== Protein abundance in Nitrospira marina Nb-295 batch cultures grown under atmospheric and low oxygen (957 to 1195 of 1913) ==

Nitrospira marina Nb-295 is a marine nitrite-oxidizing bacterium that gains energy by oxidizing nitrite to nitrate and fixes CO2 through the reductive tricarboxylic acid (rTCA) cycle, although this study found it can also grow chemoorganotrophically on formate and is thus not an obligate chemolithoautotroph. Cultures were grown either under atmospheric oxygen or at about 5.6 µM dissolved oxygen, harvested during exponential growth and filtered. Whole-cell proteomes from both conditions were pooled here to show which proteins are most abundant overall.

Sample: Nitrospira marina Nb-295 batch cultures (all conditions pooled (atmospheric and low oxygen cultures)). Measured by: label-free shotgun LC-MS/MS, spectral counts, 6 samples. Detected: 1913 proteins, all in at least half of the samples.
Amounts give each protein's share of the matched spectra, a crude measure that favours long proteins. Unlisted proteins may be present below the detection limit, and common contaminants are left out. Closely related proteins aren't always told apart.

2597407036, LX98DRAFT_0557 ribosomal protein S16 | 0.025%
2597410467, LX98DRAFT_3988 hypothetical protein | 0.025%
2597408194, LX98DRAFT_1715 ammonium transporter (TC 1.A.11) | 0.025%
2597409632, LX98DRAFT_3153 PhoD-like phosphatase | 0.025%
2597407924, LX98DRAFT_1445 Phosphoserine phosphatase | 0.025%
2597410537, LX98DRAFT_4058 Integral membrane protein CcmA involved in cell shape determination | 0.025%
2597410452, LX98DRAFT_3973 hypothetical protein | 0.025%
2597410005, LX98DRAFT_3526 3-oxoacyl-(acyl-carrier-protein) synthase III | 0.025%
2597410003, LX98DRAFT_3524 malonyl CoA-acyl carrier protein transacylase | 0.025%
2597407957, LX98DRAFT_1478 Transcriptional accessory protein | 0.025%
2597408451, LX98DRAFT_1972 ABC-type phosphate transport system, periplasmic component | 0.025%
2597410532, LX98DRAFT_4053 tRNA modification GTPase TrmE | 0.025%
2597408220, LX98DRAFT_1741 DNA phosphorothioation-associated putative methyltransferase | 0.025%
2597408454, LX98DRAFT_1975 Predicted hydrolases or acyltransferases (alpha/beta hydrolase superfamily) | 0.025%
2597407092, LX98DRAFT_0613 quinolinate synthetase (EC 2.5.1.72) | 0.025%
2597410128, LX98DRAFT_3649 ABC-type transport system involved in resistance to organic solvents, ATPase component | 0.025%
2597410415, LX98DRAFT_3936 endopeptidase Clp ATP-binding regulatory subunit (clpX) | 0.025%
2597407320, LX98DRAFT_0841 Bacterioferritin (cytochrome b1) | 0.025%
2597408386, LX98DRAFT_1907 hypothetical protein | 0.025%
2597408355, LX98DRAFT_1876 3-deoxy-8-phosphooctulonate synthase | 0.025%
2597409945, LX98DRAFT_3466 ribosomal protein L29 | 0.025%
2597407043, LX98DRAFT_0564 Domain of Unknown Function (DUF748) | 0.025%
2597407406, LX98DRAFT_0927 Putative MetA-pathway of phenol degradation | 0.025%
2597410550, LX98DRAFT_4071 Dienelactone hydrolase and related enzymes | 0.025%
2597409167, LX98DRAFT_2688 Pyruvate decarboxylase and related thiamine pyrophosphate-requiring enzymes | 0.025%
2597408345, LX98DRAFT_1866 Peptidase family M48 | 0.025%
2597408424, LX98DRAFT_1945 Cytochrome c | 0.025%
2597408196, LX98DRAFT_1717 Glutamate-ammonia ligase adenylyltransferase/GlnD PII-uridylyltransferase | 0.025%
2597409674, LX98DRAFT_3195 Thiamine pyrophosphate enzyme, C-terminal TPP binding domain | 0.025%
2597408022, LX98DRAFT_1543 20S proteasome, alpha and beta subunits | 0.025%
2597409546, LX98DRAFT_3067 S-adenosylmethionine:tRNA ribosyltransferase-isomerase | 0.025%
2597408026, LX98DRAFT_1547 The (Largely Gram-negative Bacterial) Hydrophobe/Amphiphile Efflux-1 (HAE1) Family | 0.024%
2597406893, LX98DRAFT_0414 hypothetical protein | 0.024%
2597407520, LX98DRAFT_1041 Uncharacterized conserved protein | 0.024%
2597408008, LX98DRAFT_1529 FKBP-type peptidyl-prolyl cis-trans isomerases 2 | 0.024%
2597407041, LX98DRAFT_0562 Tfp pilus assembly protein PilF | 0.024%
2597406549, LX98DRAFT_0070 hypothetical protein | 0.024%
2597409635, LX98DRAFT_3156 HDIG domain | 0.024%
2597409415, LX98DRAFT_2936 Putative intracellular protease/amidase | 0.024%
2597408396, LX98DRAFT_1917 indole-3-glycerol phosphate synthase (EC 4.1.1.48) | 0.024%
2597407753, LX98DRAFT_1274 heavy metal sensor kinase | 0.024%
2597407121, LX98DRAFT_0642 Phosphatidylglycerophosphate synthase | 0.024%
2597409041, LX98DRAFT_2562 BON domain | 0.024%
2597410747, LX98DRAFT_4268 hypothetical protein | 0.024%
2597408897, LX98DRAFT_2418 hypothetical protein | 0.024%
2597409301, LX98DRAFT_2822 Tetratricopeptide repeat | 0.024%
2597410687, LX98DRAFT_4208 Zn-dependent hydrolases, including glyoxylases | 0.024%
2597406793, LX98DRAFT_0314 bacterial peptide chain release factor 3 (bRF-3) | 0.024%
2597410701, LX98DRAFT_4222 hypothetical protein | 0.024%
2597406752, LX98DRAFT_0273 Repeat domain in Vibrio, Colwellia, Bradyrhizobium and Shewanella | 0.024%
2597406811, LX98DRAFT_0332 ABC-type multidrug transport system, ATPase and permease components | 0.024%
2597406738, LX98DRAFT_0259 AsnC family | 0.023%
2597407089, LX98DRAFT_0610 Glycosyltransferase | 0.023%
2597409851, LX98DRAFT_3372 imidazoleglycerol-phosphate dehydratase (EC 4.2.1.19) | 0.023%
2597407383, LX98DRAFT_0904 UDP-N-acetylglucosamine 2-epimerase | 0.023%
2597410325, LX98DRAFT_3846 hypothetical protein | 0.023%
2597406657, LX98DRAFT_0178 FKBP-type peptidyl-prolyl cis-trans isomerases 2 | 0.023%
2597410719, LX98DRAFT_4240 DNA polymerase I (EC 2.7.7.7) | 0.023%
2597408339, LX98DRAFT_1860 Pyrimidine operon attenuation protein/uracil phosphoribosyltransferase | 0.023%
2597409522, LX98DRAFT_3043 hypothetical protein | 0.023%
2597408371, LX98DRAFT_1892 phosphoribosylformylglycinamidine synthase subunit I (EC 6.3.5.3) | 0.023%
2597409847, LX98DRAFT_3368 imidazole glycerol phosphate synthase subunit hisF (EC 4.1.3.-) | 0.023%
2597407133, LX98DRAFT_0654 Uncharacterized conserved protein | 0.023%
2597409279, LX98DRAFT_2800 DnaJ domain/DnaJ C terminal domain | 0.023%
2597410572, LX98DRAFT_4093 Coenzyme F390 synthetase | 0.023%
2597408728, LX98DRAFT_2249 Predicted dehydrogenases and related proteins | 0.023%
2597407876, LX98DRAFT_1397 Protein of unknown function (DUF3313) | 0.023%
2597408283, LX98DRAFT_1804 Phosphopantetheine adenylyltransferase (EC 2.7.7.3) | 0.023%
2597407376, LX98DRAFT_0897 Short-chain alcohol dehydrogenase of unknown specificity | 0.023%
2597407405, LX98DRAFT_0926 PAS domain S-box | 0.023%
2597406570, LX98DRAFT_0091 Protein of unknown function (DUF2786) | 0.023%
2597410535, LX98DRAFT_4056 ATPases involved in chromosome partitioning | 0.023%
2597407511, LX98DRAFT_1032 hypothetical protein | 0.022%
2597408084, LX98DRAFT_1605 type VI secretion lipoprotein, VC_A0113 family | 0.022%
2597406734, LX98DRAFT_0255 Fe-S oxidoreductase | 0.022%
2597409118, LX98DRAFT_2639 hypothetical protein | 0.022%
2597407242, LX98DRAFT_0763 Glutathione peroxidase | 0.022%
2597406561, LX98DRAFT_0082 Biopolymer transport protein | 0.022%
2597407402, LX98DRAFT_0923 Uncharacterized protein involved in exopolysaccharide biosynthesis | 0.022%
2597407432, LX98DRAFT_0953 hypothetical protein | 0.022%
2597409396, LX98DRAFT_2917 proton translocating ATP synthase, F1 alpha subunit | 0.022%
2597406948, LX98DRAFT_0469 Peptidase MA superfamily | 0.022%
2597410538, LX98DRAFT_4059 Integral membrane protein CcmA involved in cell shape determination | 0.022%
2597408332, LX98DRAFT_1853 hypothetical protein | 0.022%
2597408313, LX98DRAFT_1834 Bacterial lipocalin | 0.022%
2597408443, LX98DRAFT_1964 adenine phosphoribosyltransferase (EC 2.4.2.7) | 0.022%
2597408024, LX98DRAFT_1545 Pup-ligase protein | 0.022%
2597408197, LX98DRAFT_1718 Glutamate-ammonia ligase adenylyltransferase/GlnD PII-uridylyltransferase | 0.022%
2597409838, LX98DRAFT_3359 Uncharacterized conserved protein | 0.022%
2597409773, LX98DRAFT_3294 ABC-type transport system, involved in lipoprotein release, permease component | 0.022%
2597409810, LX98DRAFT_3331 dihydroorotate oxidase B, catalytic subunit (EC 1.3.3.1) | 0.022%
2597409582, LX98DRAFT_3103 NADH dehydrogenase subunit H (EC 1.6.5.3) | 0.022%
2597408441, LX98DRAFT_1962 preQ(0) biosynthesis protein QueC | 0.022%
2597409026, LX98DRAFT_2547 Uncharacterized protein conserved in bacteria | 0.022%
2597410278, LX98DRAFT_3799 Uncharacterized conserved protein | 0.022%
2597408143, LX98DRAFT_1664 Zn-dependent protease with chaperone function | 0.022%
2597409384, LX98DRAFT_2905 6-phosphofructokinase | 0.022%
2597407818, LX98DRAFT_1339 hypothetical protein | 0.022%
2597406843, LX98DRAFT_0364 CBS domain | 0.022%
2597406955, LX98DRAFT_0476 hypothetical protein | 0.022%
2597408160, LX98DRAFT_1681 formyltetrahydrofolate-dependent phosphoribosylglycinamide formyltransferase (EC 2.1.2.2) | 0.022%
2597407965, LX98DRAFT_1486 protein translocase subunit secB | 0.022%
2597409295, LX98DRAFT_2816 Uncharacterized conserved protein | 0.022%
2597408089, LX98DRAFT_1610 Protein of avirulence locus involved in temperature-dependent protein secretion | 0.022%
2597410170, LX98DRAFT_3691 shikimate dehydrogenase | 0.022%
2597408446, LX98DRAFT_1967 uroporphyrinogen decarboxylase (EC 4.1.1.37) | 0.022%
2597410461, LX98DRAFT_3982 hypothetical protein | 0.022%
2597410358, LX98DRAFT_3879 hypothetical protein | 0.022%
2597407001, LX98DRAFT_0522 Transcriptional regulator/sugar kinase | 0.021%
2597408921, LX98DRAFT_2442 PAS domain S-box | 0.021%
2597409783, LX98DRAFT_3304 hypothetical protein | 0.021%
2597409093, LX98DRAFT_2614 hypothetical protein | 0.021%
2597407431, LX98DRAFT_0952 hypothetical protein | 0.021%
2597409459, LX98DRAFT_2980 Signal transduction histidine kinase | 0.021%
2597410330, LX98DRAFT_3851 Uncharacterized conserved protein | 0.021%
2597406856, LX98DRAFT_0377 dimethylhistidine N-methyltransferase | 0.021%
2597409912, LX98DRAFT_3433 Signal transduction protein containing GAF and PtsI domains | 0.021%
2597407381, LX98DRAFT_0902 The (Largely Gram-negative Bacterial) Hydrophobe/Amphiphile Efflux-1 (HAE1) Family | 0.021%
2597409660, LX98DRAFT_3181 Predicted phosphotransferase related to Ser/Thr protein kinases | 0.021%
2597408331, LX98DRAFT_1852 pyrroline-5-carboxylate reductase (EC 1.5.1.2) | 0.021%
2597410311, LX98DRAFT_3832 Methyltransferase domain | 0.021%
2597409418, LX98DRAFT_2939 Coenzyme F420-reducing hydrogenase, alpha subunit | 0.021%
2597410366, LX98DRAFT_3887 PAS domain S-box | 0.021%
2597406710, LX98DRAFT_0231 hypothetical protein | 0.021%
2597409491, LX98DRAFT_3012 dTDP-4-dehydrorhamnose 3,5-epimerase (EC 5.1.3.13) | 0.021%
2597407600, LX98DRAFT_1121 Heavy-metal resistance | 0.021%
2597408849, LX98DRAFT_2370 transcriptional regulator, TetR family | 0.021%
2597408735, LX98DRAFT_2256 thiamine-phosphate kinase | 0.021%
2597408703, LX98DRAFT_2224 Domain of unknown function (DUF4340) | 0.021%
2597410697, LX98DRAFT_4218 hypothetical protein | 0.021%
2597408575, LX98DRAFT_2096 GAF domain | 0.021%
2597407875, LX98DRAFT_1396 Uncharacterized conserved protein | 0.02%
2597407671, LX98DRAFT_1192 K+ transport systems, NAD-binding component | 0.02%
2597409414, LX98DRAFT_2935 4-alpha-glucanotransferase | 0.02%
2597409183, LX98DRAFT_2704 Glutaredoxin and related proteins | 0.02%
2597408254, LX98DRAFT_1775 hypothetical protein | 0.02%
2597409173, LX98DRAFT_2694 ABC-type dipeptide transport system, periplasmic component | 0.02%
2597408894, LX98DRAFT_2415 Phosphate-selective porin O and P | 0.02%
2597406934, LX98DRAFT_0455 MerR HTH family regulatory protein | 0.02%
2597410588, LX98DRAFT_4109 Glycosyl transferases group 1 | 0.02%
2597409757, LX98DRAFT_3278 uroporphyrinogen-III synthase (EC 4.2.1.75)/uroporphyrinogen-III C-methyltransferase (EC 2.1.1.107) | 0.02%
2597406985, LX98DRAFT_0506 hypothetical protein | 0.02%
2597408726, LX98DRAFT_2247 lipid A export permease/ATP-binding protein MsbA | 0.02%
2597409898, LX98DRAFT_3419 hypothetical protein | 0.02%
2597407379, LX98DRAFT_0900 Pirin-related protein | 0.02%
2597407380, LX98DRAFT_0901 RND family efflux transporter, MFP subunit | 0.02%
2597406574, LX98DRAFT_0095 Short-chain alcohol dehydrogenase of unknown specificity | 0.02%
2597407086, LX98DRAFT_0607 TPR repeat | 0.02%
2597407167, LX98DRAFT_0688 Response regulator containing CheY-like receiver, AAA-type ATPase, and DNA-binding domains | 0.02%
2597408134, LX98DRAFT_1655 glucanotransferase domain of human glycogen debranching enzyme | 0.02%
2597406492, LX98DRAFT_0013 NTP pyrophosphohydrolases including oxidative damage repair enzymes | 0.02%
2597406667, LX98DRAFT_0188 Putative GTPases (G3E family) | 0.02%
2597409846, LX98DRAFT_3367 phosphoribosyl-AMP cyclohydrolase (EC 3.5.4.19)/phosphoribosyl-ATP pyrophosphatase (EC 3.6.1.31) | 0.02%
2597406551, LX98DRAFT_0072 Uncharacterized protein conserved in bacteria | 0.02%
2597408559, LX98DRAFT_2080 Fe-S oxidoreductase | 0.02%
2597406865, LX98DRAFT_0386 Transcriptional regulator containing PAS, AAA-type ATPase, and DNA-binding domains | 0.02%
2597408463, LX98DRAFT_1984 FOG: LysM repeat | 0.02%
2597407205, LX98DRAFT_0726 dTDP-4-dehydrorhamnose 3,5-epimerase | 0.02%
2597407788, LX98DRAFT_1309 ABC-type multidrug transport system, ATPase and permease components | 0.02%
2597408061, LX98DRAFT_1582 Peptidyl-prolyl cis-trans isomerase (rotamase) - cyclophilin family | 0.02%
2597409752, LX98DRAFT_3273 hypoxanthine phosphoribosyltransferase | 0.019%
2597408880, LX98DRAFT_2401 hypothetical protein | 0.019%
2597406733, LX98DRAFT_0254 Protein of unknown function (DUF3501) | 0.019%
2597408942, LX98DRAFT_2463 hypothetical protein | 0.019%
2597408301, LX98DRAFT_1822 hypothetical protein | 0.019%
2597407928, LX98DRAFT_1449 Uncharacterized conserved protein | 0.019%
2597408996, LX98DRAFT_2517 Protein of unknown function (DUF3618) | 0.019%
2597409983, LX98DRAFT_3504 cytidylate kinase | 0.019%
2597409809, LX98DRAFT_3330 Bacterial regulatory proteins, luxR family | 0.019%
2597409891, LX98DRAFT_3412 Protein of unknown function (DUF4065) | 0.019%
2597408418, LX98DRAFT_1939 Protein-disulfide isomerase | 0.019%
2597408268, LX98DRAFT_1789 Twin arginine targeting (Tat) protein translocase TatC | 0.019%
2597406730, LX98DRAFT_0251 Thioredoxin | 0.019%
2597407409, LX98DRAFT_0930 KaiB domain | 0.019%
2597407419, LX98DRAFT_0940 PAS domain S-box | 0.019%
2597406587, LX98DRAFT_0108 hypothetical protein | 0.019%
2597410180, LX98DRAFT_3701 Protein-disulfide isomerase | 0.019%
2597406813, LX98DRAFT_0334 Methyltransferase domain | 0.019%
2597410322, LX98DRAFT_3843 hypothetical protein | 0.019%
2597409740, LX98DRAFT_3261 Predicted sugar kinase | 0.019%
2597410127, LX98DRAFT_3648 mce related protein | 0.019%
2597408873, LX98DRAFT_2394 adenosylcobyric acid synthase (glutamine-hydrolysing) (EC 6.3.5.10) | 0.019%
2597409742, LX98DRAFT_3263 arsenate reductase (glutaredoxin) | 0.019%
2597406925, LX98DRAFT_0446 yjeF C-terminal region, hydroxyethylthiazole kinase-related/yjeF N-terminal region | 0.019%
2597408508, LX98DRAFT_2029 hypothetical protein | 0.019%
2597409744, LX98DRAFT_3265 Cytochrome c | 0.019%
2597409457, LX98DRAFT_2978 Small-conductance mechanosensitive channel | 0.019%
2597409930, LX98DRAFT_3451 translation initiation factor IF-1 | 0.019%
2597409944, LX98DRAFT_3465 30S ribosomal protein S17 | 0.019%
2597406897, LX98DRAFT_0418 6-pyruvoyl-tetrahydropterin synthase | 0.019%
2597410706, LX98DRAFT_4227 Beta-glucosidase-related glycosidases | 0.019%
2597407636, LX98DRAFT_1157 Uncharacterized membrane-anchored protein conserved in bacteria | 0.019%
2597408123, LX98DRAFT_1644 Serine/threonine protein kinase | 0.019%
2597406651, LX98DRAFT_0172 Beta-lactamase class C and other penicillin binding proteins | 0.019%
2597407162, LX98DRAFT_0683 tRNA-guanine transglycosylase (EC 2.4.2.29) | 0.019%
2597408689, LX98DRAFT_2210 2-C-methyl-D-erythritol 4-phosphate cytidylyltransferase | 0.018%
2597410606, LX98DRAFT_4127 hypothetical protein | 0.018%
2597407125, LX98DRAFT_0646 Geranylgeranyl pyrophosphate synthase | 0.018%
2597408656, LX98DRAFT_2177 glucose-6-phosphate isomerase (EC 5.3.1.9) | 0.018%
2597409676, LX98DRAFT_3197 7-cyano-7-deazaguanine reductase | 0.018%
2597410434, LX98DRAFT_3955 orotidine-5'-phosphate decarboxylase (EC 4.1.1.23) | 0.018%
2597410158, LX98DRAFT_3679 NADH-Ubiquinone/plastoquinone (complex I), various chains/NADH-Ubiquinone oxidoreductase (complex I), chain 5 N-terminus | 0.018%
2597410715, LX98DRAFT_4236 Sigma 54 modulation protein / S30EA ribosomal protein | 0.018%
2597406682, LX98DRAFT_0203 ATP-dependent protease HslVU, peptidase subunit | 0.018%
2597408347, LX98DRAFT_1868 transcription elongation factor GreA | 0.018%
2597407690, LX98DRAFT_1211 hypothetical protein | 0.018%
2597409490, LX98DRAFT_3011 dTDP-4-dehydrorhamnose reductase (EC 1.1.1.133) | 0.018%
2597408847, LX98DRAFT_2368 Uncharacterized conserved protein involved in intracellular sulfur reduction | 0.018%
2597410643, LX98DRAFT_4164 Surface lipoprotein | 0.018%
2597406962, LX98DRAFT_0483 Conserved TM helix | 0.018%
2597407418, LX98DRAFT_0939 response regulator receiver protein | 0.018%
2597409699, LX98DRAFT_3220 Carbohydrate binding module (family 6) | 0.018%
2597407136, LX98DRAFT_0657 D-amino acid aminotransferase | 0.018%
2597407048, LX98DRAFT_0569 Putative transcriptional regulator | 0.018%
2597410749, LX98DRAFT_4270 hypothetical protein | 0.018%
2597409774, LX98DRAFT_3295 ABC-type antimicrobial peptide transport system, ATPase component | 0.018%
2597408081, LX98DRAFT_1602 Domain of unknown function (DUF4384) | 0.018%
2597407954, LX98DRAFT_1475 hypothetical protein | 0.018%
2597408954, LX98DRAFT_2475 Rhodanese-related sulfurtransferase | 0.018%
2597408159, LX98DRAFT_1680 phosphoribosylformylglycinamidine cyclo-ligase (EC 6.3.3.1) | 0.018%
2597408988, LX98DRAFT_2509 hypothetical protein | 0.018%
2597409169, LX98DRAFT_2690 oligopeptide/dipeptide ABC transporter, ATP-binding protein, C-terminal domain | 0.018%
2597407910, LX98DRAFT_1431 hypothetical protein | 0.018%
2597407906, LX98DRAFT_1427 hypothetical protein | 0.018%
2597406656 | 0.018%
2597408221, LX98DRAFT_1742 hypothetical protein | 0.018%
2597408244, LX98DRAFT_1765 DegP2 peptidase. Serine peptidase. MEROPS family S01B | 0.018%
2597409927, LX98DRAFT_3448 30S ribosomal protein S11 | 0.018%
2597408440, LX98DRAFT_1961 Cytochrome C oxidase, cbb3-type, subunit III | 0.018%
2597410447, LX98DRAFT_3968 hypothetical protein | 0.018%
2597410269, LX98DRAFT_3790 Aldo/keto reductases, related to diketogulonate reductase | 0.017%
2597408020, LX98DRAFT_1541 Pup-ligase protein | 0.017%
2597408055, LX98DRAFT_1576 hypothetical protein | 0.017%
2597407082, LX98DRAFT_0603 hypothetical protein | 0.017%
2597409787, LX98DRAFT_3308 ABC-type branched-chain amino acid transport systems, periplasmic component | 0.017%
2597409065, LX98DRAFT_2586 phosphate ABC transporter ATP-binding protein, PhoT family (TC 3.A.1.7.1) | 0.017%
2597408395, LX98DRAFT_1916 anthranilate phosphoribosyltransferase (EC 2.4.2.18) | 0.017%
2597407118, LX98DRAFT_0639 Predicted sugar nucleotidyltransferases | 0.017%
2597410284, LX98DRAFT_3805 proton-translocating NADH-quinone oxidoreductase, chain M | 0.017%